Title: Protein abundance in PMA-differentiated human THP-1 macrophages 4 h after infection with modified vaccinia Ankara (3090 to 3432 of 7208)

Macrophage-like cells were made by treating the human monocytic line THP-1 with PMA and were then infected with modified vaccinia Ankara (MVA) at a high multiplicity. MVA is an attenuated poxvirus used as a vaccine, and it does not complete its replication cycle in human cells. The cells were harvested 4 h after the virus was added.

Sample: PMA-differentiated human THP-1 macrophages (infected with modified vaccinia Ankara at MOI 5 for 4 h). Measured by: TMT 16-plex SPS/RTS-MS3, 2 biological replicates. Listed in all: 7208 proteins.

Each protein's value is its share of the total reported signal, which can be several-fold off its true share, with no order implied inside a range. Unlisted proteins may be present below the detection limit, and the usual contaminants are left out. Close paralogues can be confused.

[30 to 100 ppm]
symbol	description	matched species
ABHD14B	Putative protein-lysine deacylase ABHD14B	Homo sapiens
ABRACL	Costars family protein ABRACL	Homo sapiens
ABRAXAS2	BRISC complex subunit Abraxas 2	Homo sapiens
ACAD10	Acyl-CoA dehydrogenase family member 10	Homo sapiens
ACAD8	Isobutyryl-CoA dehydrogenase, mitochondrial	Homo sapiens
ACP2	Lysosomal acid phosphatase	Homo sapiens
ACSF3	Malonate--CoA ligase ACSF3, mitochondrial	Homo sapiens
ACTBL2	Beta-actin-like protein 2	Homo sapiens
ADAM10	Disintegrin and metalloproteinase domain-containing protein 10	Homo sapiens
ADCY3	Adenylate cyclase type 3	Homo sapiens
AFG1L	AFG1-like ATPase	Homo sapiens
AGO4	Protein argonaute-4	Homo sapiens
ANAPC1	Anaphase-promoting complex subunit 1	Homo sapiens
ANAPC2	Anaphase-promoting complex subunit 2	Homo sapiens
ANKZF1	tRNA endonuclease ANKZF1	Homo sapiens
ARFIP1	Arfaptin-1	Homo sapiens
ARFRP1	ADP-ribosylation factor-related protein 1	Homo sapiens
ARGLU1	Arginine and glutamate-rich protein 1	Homo sapiens
ARHGAP9	Rho GTPase-activating protein 9	Homo sapiens
ARMC9	LisH domain-containing protein ARMC9	Homo sapiens
ATG5	Autophagy protein 5	Homo sapiens
ATL2	Atlastin-2	Homo sapiens
ATP5F1E	ATP synthase F(1) complex subunit epsilon, mitochondrial	Homo sapiens
ATP5MF	ATP synthase F(0) complex subunit f, mitochondrial	Homo sapiens
ATP5PF	ATP synthase peripheral stalk subunit F6, mitochondrial	Homo sapiens
ATP6V1D	V-type proton ATPase subunit D	Homo sapiens
ATR	Serine/threonine-protein kinase ATR	Homo sapiens
AUH	Methylglutaconyl-CoA hydratase, mitochondrial	Homo sapiens
AVEN	Cell death regulator Aven	Homo sapiens
BACH1	Transcription regulator protein BACH1	Homo sapiens
BAG1	BAG family molecular chaperone regulator 1	Homo sapiens
BAZ2A	Bromodomain adjacent to zinc finger domain protein 2A	Homo sapiens
BCAP29	B-cell receptor-associated protein 29	Homo sapiens
BDH1	D-beta-hydroxybutyrate dehydrogenase, mitochondrial	Homo sapiens
BLVRB	Flavin reductase (NADPH)	Homo sapiens
BOLA2	BolA-like protein 2	Homo sapiens
BPNT2	Golgi-resident adenosine 3',5'-bisphosphate 3'-phosphatase	Homo sapiens
BSG	Basigin	Homo sapiens
C1orf52	UPF0690 protein C1orf52	Homo sapiens
C5AR1	C5a anaphylatoxin chemotactic receptor 1	Homo sapiens
CACTIN	Splicing factor Cactin	Homo sapiens
CAPNS1	Calpain small subunit 1	Homo sapiens
CBLB	E3 ubiquitin-protein ligase CBL-B	Homo sapiens
CCDC149	Coiled-coil domain-containing protein 149	Homo sapiens
CCDC25	Coiled-coil domain-containing protein 25	Homo sapiens
CCDC51	Mitochondrial potassium channel	Homo sapiens
CCPG1	Cell cycle progression protein 1	Homo sapiens
CD276	CD276 antigen	Homo sapiens
CD2BP2	CD2 antigen cytoplasmic tail-binding protein 2	Homo sapiens
CD36	Platelet glycoprotein 4	Homo sapiens
CDK1	Cyclin-dependent kinase 1	Homo sapiens
CELF2	CUGBP Elav-like family member 2	Homo sapiens
CEP135	Centrosomal protein of 135 kDa	Homo sapiens
CEP290	Centrosomal protein of 290 kDa	Homo sapiens
CFAP36	Cilia- and flagella-associated protein 36	Homo sapiens
CHD7	Chromodomain-helicase-DNA-binding protein 7	Homo sapiens
CHD8	Chromodomain-helicase-DNA-binding protein 8	Homo sapiens
CHD9	Chromodomain-helicase-DNA-binding protein 9	Homo sapiens
CHMP5	Charged multivesicular body protein 5	Homo sapiens
CHMP7	Charged multivesicular body protein 7	Homo sapiens
CISD1	CDGSH iron-sulfur domain-containing protein 1	Homo sapiens
CISD3	CDGSH iron-sulfur domain-containing protein 3, mitochondrial	Homo sapiens
CLGN	Calmegin	Homo sapiens
CNPY2	Protein canopy homolog 2	Homo sapiens
COPS7A	COP9 signalosome complex subunit 7a	Homo sapiens
COPZ1	Coatomer subunit zeta-1	Homo sapiens
COQ9	Ubiquinone biosynthesis protein COQ9, mitochondrial	Homo sapiens
CORO2A	Coronin-2A	Homo sapiens
CORO2B	Coronin-2B	Homo sapiens
CPNE8	Copine-8	Homo sapiens
CPSF4	Cleavage and polyadenylation specificity factor subunit 4	Homo sapiens
CSGALNACT2	Chondroitin sulfate N-acetylgalactosaminyltransferase 2	Homo sapiens
CTNND1	Catenin delta-1	Homo sapiens
CZIB	CXXC motif containing zinc binding protein	Homo sapiens
DAGLB	Diacylglycerol lipase-beta	Homo sapiens
DCXR	L-xylulose reductase	Homo sapiens
DDI2	Protein DDI1 homolog 2	Homo sapiens
DDX19A	ATP-dependent RNA helicase DDX19A	Homo sapiens
DDX51	ATP-dependent RNA helicase DDX51	Homo sapiens
DGUOK	Deoxyguanosine kinase, mitochondrial	Homo sapiens
DHRS9	Dehydrogenase/reductase SDR family member 9	Homo sapiens
DHX35	Probable ATP-dependent RNA helicase DHX35	Homo sapiens
DLGAP4	Disks large-associated protein 4	Homo sapiens
DNAJA4	DnaJ homolog subfamily A member 4	Homo sapiens
DNAJC14	DnaJ homolog subfamily C member 14	Homo sapiens
DUSP23	Dual specificity protein phosphatase 23	Homo sapiens
DUSP3	Dual specificity protein phosphatase 3	Homo sapiens
DUT	Deoxyuridine 5'-triphosphate nucleotidohydrolase, mitochondrial	Homo sapiens
EARS2	Nondiscriminating glutamyl-tRNA synthetase EARS2, mitochondrial	Homo sapiens
ECD	Protein ecdysoneless homolog	Homo sapiens
ECI2	Enoyl-CoA delta isomerase 2	Homo sapiens
EFR3A	Protein EFR3 homolog A	Homo sapiens
EIF1B	Eukaryotic translation initiation factor 1b	Homo sapiens
ELAC2	Zinc phosphodiesterase ELAC protein 2	Homo sapiens
ELOA	Elongin-A	Homo sapiens
ENDOG	Endonuclease G, mitochondrial	Homo sapiens
ERN1	Serine/threonine-protein kinase/endoribonuclease IRE1	Homo sapiens
EXOSC3	Exosome complex component RRP40	Homo sapiens
FAF2	FAS-associated factor 2	Homo sapiens
FAHD2A	Oxaloacetate tautomerase FAHD2A, mitochondrial	Homo sapiens
FAM83H	Protein FAM83H	Homo sapiens
FBXO4	F-box only protein 4	Homo sapiens
FCSK	L-fucose kinase	Homo sapiens
FHIP2A	FHF complex subunit HOOK interacting protein 2A	Homo sapiens
FHIP2B	FHF complex subunit HOOK-interacting protein 2B	Homo sapiens
FIGNL1	Fidgetin-like protein 1	Homo sapiens
FKBP7	Peptidyl-prolyl cis-trans isomerase FKBP7	Homo sapiens
FKBP8	Peptidyl-prolyl cis-trans isomerase FKBP8	Homo sapiens
FKBP9	Peptidyl-prolyl cis-trans isomerase FKBP9	Homo sapiens
FNTB	Protein farnesyltransferase subunit beta	Homo sapiens
FOSL2	Fos-related antigen 2	Homo sapiens
FUT8	Alpha-(1,6)-fucosyltransferase	Homo sapiens
FXR2	RNA-binding protein FXR2	Homo sapiens
GATD1	Glutamine amidotransferase-like class 1 domain-containing protein 1	Homo sapiens
GIMAP8	GTPase IMAP family member 8	Homo sapiens
GIT2	ARF GTPase-activating protein GIT2	Homo sapiens
GLRX	Glutaredoxin-1	Homo sapiens
GNE	Bifunctional UDP-N-acetylglucosamine 2-epimerase/N-acetylmannosamine kinase	Homo sapiens
GNL1	Guanine nucleotide-binding protein-like 1	Homo sapiens
GOLIM4	Golgi integral membrane protein 4	Homo sapiens
GOLPH3	Golgi phosphoprotein 3	Homo sapiens
GPA33	Cell surface A33 antigen	Homo sapiens
GPATCH4	G patch domain-containing protein 4	Homo sapiens
GRWD1	Glutamate-rich WD repeat-containing protein 1	Homo sapiens
GTF2H2	General transcription factor IIH subunit 2	Homo sapiens
GTF3C3	General transcription factor 3C polypeptide 3	Homo sapiens
GTF3C4	General transcription factor 3C polypeptide 4	Homo sapiens
GTF3C5	General transcription factor 3C polypeptide 5	Homo sapiens
H1-0	Histone H1.0	Homo sapiens
HACD3	Very-long-chain (3R)-3-hydroxyacyl-CoA dehydratase 3	Homo sapiens
HACL1	2-hydroxyacyl-CoA lyase 1	Homo sapiens
HDHD2	Haloacid dehalogenase-like hydrolase domain-containing protein 2	Homo sapiens
HECTD3	E3 ubiquitin-protein ligase HECTD3	Homo sapiens
HIF1AN	Hypoxia-inducible factor 1-alpha inhibitor	Homo sapiens
HIKESHI	Protein Hikeshi	Homo sapiens
HINT2	Adenosine 5'-monophosphoramidase HINT2	Homo sapiens
HNRNPLL	Heterogeneous nuclear ribonucleoprotein L-like	Homo sapiens
HPS5	BLOC-2 complex member HPS5	Homo sapiens
HSD11B1	11-beta-hydroxysteroid dehydrogenase 1	Homo sapiens
IFT80	Intraflagellar transport protein 80 homolog	Homo sapiens
IL16	Pro-interleukin-16	Homo sapiens
IL18	Interleukin-18	Homo sapiens
IL4I1	L-amino-acid oxidase	Homo sapiens
IMPDH1	Inosine-5'-monophosphate dehydrogenase 1	Homo sapiens
IP6K1	Inositol hexakisphosphate kinase 1	Homo sapiens
ITGA4	Integrin alpha-4	Homo sapiens
IVNS1ABP	Influenza virus NS1A-binding protein	Homo sapiens
JAK2	Tyrosine-protein kinase JAK2	Homo sapiens
KDM5A	Lysine-specific demethylase 5A	Homo sapiens
KIF1B	Kinesin-like protein KIF1B	Homo sapiens
KTI12	Protein KTI12 homolog	Homo sapiens
L2HGDH	L-2-hydroxyglutarate dehydrogenase, mitochondrial	Homo sapiens
LAT2	Linker for activation of T-cells family member 2	Homo sapiens
LENG8	Leukocyte receptor cluster member 8	Homo sapiens
LGALS8	Galectin-8	Homo sapiens
LRCH1	Leucine-rich repeat and calponin homology domain-containing protein 1	Homo sapiens
LSM4	U6 snRNA-associated Sm-like protein LSm4	Homo sapiens
MAEA	E3 ubiquitin-protein transferase MAEA	Homo sapiens
MALT1	Mucosa-associated lymphoid tissue lymphoma translocation protein 1	Homo sapiens
MAP3K20	Mitogen-activated protein kinase kinase kinase 20	Homo sapiens
MAP7D1	MAP7 domain-containing protein 1	Homo sapiens
MAPK13	Mitogen-activated protein kinase 13	Homo sapiens
MAVS	Mitochondrial antiviral-signaling protein	Homo sapiens
MBOAT7	Membrane-bound acylglycerophosphatidylinositol O-acyltransferase MBOAT7	Homo sapiens
MDC1	Mediator of DNA damage checkpoint protein 1	Homo sapiens
MED13	Mediator of RNA polymerase II transcription subunit 13	Homo sapiens
MEF2D	Myocyte-specific enhancer factor 2D	Homo sapiens
METTL8	tRNA N(3)-cytidine methyltransferase METTL8, mitochondrial	Homo sapiens
MFN2	Mitofusin-2	Homo sapiens
MICU1	Calcium uptake protein 1, mitochondrial	Homo sapiens
MIDEAS	Mitotic deacetylase-associated SANT domain protein	Homo sapiens
MKNK1	MAP kinase-interacting serine/threonine-protein kinase 1	Homo sapiens
MLKL	Mixed lineage kinase domain-like protein	Homo sapiens
MOSPD1	Motile sperm domain-containing protein 1	Homo sapiens
MPHOSPH10	U3 small nucleolar ribonucleoprotein protein MPP10	Homo sapiens
MROH1	Maestro heat-like repeat-containing protein family member 1	Homo sapiens
MRPL14	Large ribosomal subunit protein uL14m	Homo sapiens
MRPL17	Large ribosomal subunit protein bL17m	Homo sapiens
MRPL21	Large ribosomal subunit protein bL21m	Homo sapiens
MRPL9	Large ribosomal subunit protein bL9m	Homo sapiens
MRPS23	Small ribosomal subunit protein mS23	Homo sapiens
MRPS28	Small ribosomal subunit protein bS1m	Homo sapiens
MRPS34	Small ribosomal subunit protein mS34	Homo sapiens
MRPS35	Small ribosomal subunit protein mS35	Homo sapiens
MSTO1	Protein misato homolog 1	Homo sapiens
MVA091	Protein tyrosine/serin phosphatase	Vaccinia virus
MVA113	Putative 8.9k protein	Vaccinia virus
MVA144	EEV glycoprotein	Vaccinia virus
MYH11	Myosin-11	Homo sapiens
N4BP1	NEDD4-binding protein 1	Homo sapiens
NBEAL2	Neurobeachin-like protein 2	Homo sapiens
NCK2	Cytoplasmic protein NCK2	Homo sapiens
NCS1	Neuronal calcium sensor 1	Homo sapiens
NDUFA7	NADH dehydrogenase [ubiquinone] 1 alpha subcomplex subunit 7	Homo sapiens
NDUFAF4	NADH dehydrogenase [ubiquinone] 1 alpha subcomplex assembly factor 4	Homo sapiens
NEK7	Serine/threonine-protein kinase Nek7	Homo sapiens
NIF3L1	NIF3-like protein 1	Homo sapiens
NISCH	Nischarin	Homo sapiens
NOP53	Ribosome biogenesis protein NOP53	Homo sapiens
NPH1	Nucleoside triphosphatase I	Vaccinia virus
NSFL1C	NSFL1 cofactor p47	Homo sapiens
NSUN5	28S rRNA (cytosine-C(5))-methyltransferase	Homo sapiens
NT5DC1	5'-nucleotidase domain-containing protein 1	Homo sapiens
NT5DC2	5'-nucleotidase domain-containing protein 2	Homo sapiens
NT5DC3	5'-nucleotidase domain-containing protein 3	Homo sapiens
NUDCD3	NudC domain-containing protein 3	Homo sapiens
OBI1	ORC ubiquitin ligase 1	Homo sapiens
OGFRL1	Opioid growth factor receptor-like protein 1	Homo sapiens
OPG027	Interferon antagonist OPG027	Vaccinia virus
OPG047	Immune evasion protein OPG047	Vaccinia virus
OPG090	DNA-directed RNA polymerase 7 kDa subunit	Vaccinia virus
OPG142	Core protein OPG142	Vaccinia virus
ORC4	Origin recognition complex subunit 4	Homo sapiens
PAN3	PAN2-PAN3 deadenylation complex subunit PAN3	Homo sapiens
PARP10	Protein mono-ADP-ribosyltransferase PARP10	Homo sapiens
PARS2	Probable proline--tRNA ligase, mitochondrial	Homo sapiens
PBXIP1	Pre-B-cell leukemia transcription factor-interacting protein 1	Homo sapiens
PDCD6	Programmed cell death protein 6	Homo sapiens
PDHA1	Pyruvate dehydrogenase E1 component subunit alpha, somatic form, mitochondrial	Homo sapiens
PEA15	Astrocytic phosphoprotein PEA-15	Homo sapiens
PGP	Glycerol-3-phosphate phosphatase	Homo sapiens
PGRMC1	Membrane-associated progesterone receptor component 1	Homo sapiens
PHC2	Polyhomeotic-like protein 2	Homo sapiens
PHF3	PHD finger protein 3	Homo sapiens
PHF6	PHD finger protein 6	Homo sapiens
PHYKPL	5-phosphohydroxy-L-lysine phospho-lyase	Homo sapiens
PIBF1	Progesterone-induced-blocking factor 1	Homo sapiens
PIGT	GPI-anchor transamidase component PIGT	Homo sapiens
PIK3CA	Phosphatidylinositol 4,5-bisphosphate 3-kinase catalytic subunit alpha isoform	Homo sapiens
PIP4P2	Type 2 phosphatidylinositol 4,5-bisphosphate 4-phosphatase	Homo sapiens
PLBD2	Putative phospholipase B-like 2	Homo sapiens
PLCG1	1-phosphatidylinositol 4,5-bisphosphate phosphodiesterase gamma-1	Homo sapiens
PLEKHF2	Pleckstrin homology domain-containing family F member 2	Homo sapiens
PLRG1	Pleiotropic regulator 1	Homo sapiens
PLXND1	Plexin-D1	Homo sapiens
PPM1B	Protein phosphatase 1B	Homo sapiens
PREB	Guanine nucleotide-exchange factor SEC12	Homo sapiens
PRPF39	Pre-mRNA-processing factor 39	Homo sapiens
PRXL2A	Peroxiredoxin-like 2A	Homo sapiens
PTK2	Focal adhesion kinase 1	Homo sapiens
PUM2	Pumilio homolog 2	Homo sapiens
QDPR	Dihydropteridine reductase	Homo sapiens
RAB27A	Ras-related protein Rab-27A	Homo sapiens
RAB32	Ras-related protein Rab-32	Homo sapiens
RAB35	Ras-related protein Rab-35	Homo sapiens
RABGGTB	Geranylgeranyl transferase type-2 subunit beta	Homo sapiens
RABL6	Rab-like protein 6	Homo sapiens
RAD23A	UV excision repair protein RAD23 homolog A	Homo sapiens
RAF1	RAF proto-oncogene serine/threonine-protein kinase	Homo sapiens
RBBP5	Retinoblastoma-binding protein 5	Homo sapiens
RBBP6	E3 ubiquitin-protein ligase RBBP6	Homo sapiens
RCOR3	REST corepressor 3	Homo sapiens
REEP5	Receptor expression-enhancing protein 5	Homo sapiens
RFC2	Replication factor C subunit 2	Homo sapiens
RFX5	DNA-binding protein RFX5	Homo sapiens
RGS1	Regulator of G-protein signaling 1	Homo sapiens
RIOK3	Serine/threonine-protein kinase RIO3	Homo sapiens
RIPK3	Receptor-interacting serine/threonine-protein kinase 3	Homo sapiens
RMND1	Required for meiotic nuclear division protein 1 homolog	Homo sapiens
RNF214	RING finger protein 214	Homo sapiens
RPF2	Ribosome production factor 2 homolog	Homo sapiens
RPL3L	Ribosomal protein uL3-like	Homo sapiens
RPS27A	Ubiquitin-ribosomal protein eS31 fusion protein	Homo sapiens
RPS28	Small ribosomal subunit protein eS28	Homo sapiens
RPS6KA6	Ribosomal protein S6 kinase alpha-6	Homo sapiens
SBNO1	Protein strawberry notch homolog 1	Homo sapiens
SCAF1	Splicing factor, arginine/serine-rich 19	Homo sapiens
SCAF8	SR-related and CTD-associated factor 8	Homo sapiens
SCLY	Selenocysteine lyase	Homo sapiens
SDCBP	Syntenin-1	Homo sapiens
SEC24B	Protein transport protein Sec24B	Homo sapiens
SEC61A1	Protein transport protein Sec61 subunit alpha isoform 1	Homo sapiens
SEPHS1	Selenide, water dikinase 1	Homo sapiens
SERPINB9	Serpin B9	Homo sapiens
SFSWAP	Splicing factor, suppressor of white-apricot homolog	Homo sapiens
SH2B3	SH2B adapter protein 3	Homo sapiens
SIL1	Nucleotide exchange factor SIL1	Homo sapiens
SLC16A3	Monocarboxylate transporter 4	Homo sapiens
SLC1A5	Neutral amino acid transporter B(0)	Homo sapiens
SLC30A9	Proton-coupled zinc antiporter SLC30A9, mitochondrial	Homo sapiens
SLC33A1	Acetyl-coenzyme A transporter 1	Homo sapiens
SLC9A1	Sodium/hydrogen exchanger 1	Homo sapiens
SMARCAD1	SWI/SNF-related matrix-associated actin-dependent regulator of chromatin subfamily A containing DEAD/H box 1	Homo sapiens
SMC5	Structural maintenance of chromosomes protein 5	Homo sapiens
SMN1	Survival motor neuron protein	Homo sapiens
SMNDC1	Survival of motor neuron-related-splicing factor 30	Homo sapiens
SNF8	Vacuolar-sorting protein SNF8	Homo sapiens
SNRPB2	U2 small nuclear ribonucleoprotein B''	Homo sapiens
SNX14	Sorting nexin-14	Homo sapiens
SNX4	Sorting nexin-4	Homo sapiens
SOD2	Superoxide dismutase [Mn], mitochondrial	Homo sapiens
SPAG1	Sperm-associated antigen 1	Homo sapiens
SPC25	Kinetochore protein Spc25	Homo sapiens
SRGAP1	SLIT-ROBO Rho GTPase-activating protein 1	Homo sapiens
SRSF7	Serine/arginine-rich splicing factor 7	Homo sapiens
STK26	Serine/threonine-protein kinase 26	Homo sapiens
STRN3	Striatin-3	Homo sapiens
STX3	Syntaxin-3	Homo sapiens
STXBP5	Syntaxin-binding protein 5	Homo sapiens
SUGP1	SURP and G-patch domain-containing protein 1	Homo sapiens
SUMO3	Small ubiquitin-related modifier 3	Homo sapiens
TAX1BP1	Tax1-binding protein 1	Homo sapiens
TBCB	Tubulin-folding cofactor B	Homo sapiens
TFB1M	Dimethyladenosine transferase 1, mitochondrial	Homo sapiens
TGFBI	Transforming growth factor-beta-induced protein ig-h3	Homo sapiens
THBD	Thrombomodulin	Homo sapiens
TIMM13	Mitochondrial import inner membrane translocase subunit Tim13	Homo sapiens
TMTC1	Protein O-mannosyl-transferase TMTC1	Homo sapiens
TMX2	Thioredoxin-related transmembrane protein 2	Homo sapiens
TOLLIP	Toll-interacting protein	Homo sapiens
TOPBP1	DNA topoisomerase 2-binding protein 1	Homo sapiens
TOR1AIP2	Torsin-1A-interacting protein 2	Homo sapiens
TPD52	Tumor protein D52	Homo sapiens
TPMT	Thiopurine S-methyltransferase	Homo sapiens
TRAPPC10	Trafficking protein particle complex subunit 10	Homo sapiens
TRAPPC2L	Trafficking protein particle complex subunit 2-like protein	Homo sapiens
TRAPPC5	Trafficking protein particle complex subunit 5	Homo sapiens
TRIM13	E3 ubiquitin-protein ligase TRIM13	Homo sapiens
TSC2	Tuberin	Homo sapiens
TUBB1	Tubulin beta-1 chain	Homo sapiens
TUBG2	Tubulin gamma-2 chain	Homo sapiens
UBE2M	NEDD8-conjugating enzyme Ubc12	Homo sapiens
UBE2Q1	Ubiquitin-conjugating enzyme E2 Q1	Homo sapiens
UBLCP1	Ubiquitin-like domain-containing CTD phosphatase 1	Homo sapiens
UBR3	E3 ubiquitin-protein ligase UBR3	Homo sapiens
UCKL1	Uridine-cytidine kinase-like 1	Homo sapiens
UQCC1	Ubiquinol-cytochrome c reductase complex assembly factor 1	Homo sapiens
WARS2	Tryptophan--tRNA ligase, mitochondrial	Homo sapiens
WASHC3	WASH complex subunit 3	Homo sapiens
WDR55	WD repeat-containing protein 55	Homo sapiens
WWC2	Protein WWC2	Homo sapiens
YBX1	Y-box-binding protein 1	Homo sapiens
YBX3	Y-box-binding protein 3	Homo sapiens
YEATS4	YEATS domain-containing protein 4	Homo sapiens
YRDC	Threonylcarbamoyl-AMP synthase	Homo sapiens
YTHDF2	YTH domain-containing family protein 2	Homo sapiens
ZFP91	E3 ubiquitin-protein ligase ZFP91	Homo sapiens
ZMIZ1	Zinc finger MIZ domain-containing protein 1	Homo sapiens
ZMYM2	Zinc finger MYM-type protein 2	Homo sapiens
ZMYND8	MYND-type zinc finger-containing chromatin reader ZMYND8	Homo sapiens
ZNF281	Zinc finger protein 281	Homo sapiens
ZNF512	Zinc finger protein 512	Homo sapiens
ZNF687	Zinc finger protein 687	Homo sapiens